Title: CCA tRNA nucleotidyltransferase, mitochondrial (CCA1), Saccharomyces cerevisiae

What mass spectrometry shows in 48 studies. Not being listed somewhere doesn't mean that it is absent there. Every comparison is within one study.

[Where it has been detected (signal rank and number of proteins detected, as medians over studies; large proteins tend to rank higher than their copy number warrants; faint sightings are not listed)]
• cultured cells	#1500 of 3700 (46 studies, middle half 1200 to 1900)

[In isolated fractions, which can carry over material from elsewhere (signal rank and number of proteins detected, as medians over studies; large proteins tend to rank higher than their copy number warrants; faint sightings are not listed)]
• cultured cells, cytosol	#700 of 2600 (1 study)
• cultured cells, chromatin	#1400 of 4600 (1 study)

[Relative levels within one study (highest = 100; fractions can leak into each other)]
• fractions of cultured cells: cytosol 100, 3,000 g pellet 62, 1,000 g pellet 49, 6,000 g pellet 28, down to 78,000 g pellet 3

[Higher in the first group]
• Saccharomyces cerevisiae cells | 42 °C for 60 min vs 25 °C, Hsf1-depleted Msn2/4-deleted cells | 2.4-fold (n=3)
• Saccharomyces cerevisiae cells | Hsf1 depletion with Msn2/Msn4 deletion vs wild type, at 37 °C for 60 min | 2.4-fold (n=3)
• Saccharomyces cerevisiae cells | Hsf1 depletion with Msn2/Msn4 deletion vs wild type, at 42 °C for 60 min | 2.1-fold (n=3)
• Saccharomyces cerevisiae anchor-away strain cells | 42 °C for 30 min vs 25 °C, control strain | 2.3-fold (n=3); this study has 3 more such comparisons
• clarified lysate of Saccharomyces cerevisiae BY4742 cells from log-phase culture | desiccated and rehydrated soluble fraction vs total lysate | 1.8-fold (n=3)

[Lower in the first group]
• soluble fraction of Saccharomyces cerevisiae cultures | 46 °C for 10 min vs 25 °C | quantified only in 25 °C (n=3)
• soluble fraction of Saccharomyces cerevisiae cultures | 46 °C for 30 min vs 25 °C | quantified only in 25 °C (n=3)
• baker's yeast cells | FAS2 promoter and 5' UTR swap vs wild type | 1.6-fold (n=4)

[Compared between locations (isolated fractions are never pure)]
• Saccharomyces cerevisiae cells expressing Elo3 bait grown in SCD complete medium | Elo3-isolated ER membranes vs whole cell lysate | 1.4-fold higher (n=3)
• Saccharomyces cerevisiae cells expressing Rtn1 bait grown in SCD complete medium | Rtn1-isolated ER membranes vs whole cell lysate | 1.5-fold higher (n=3)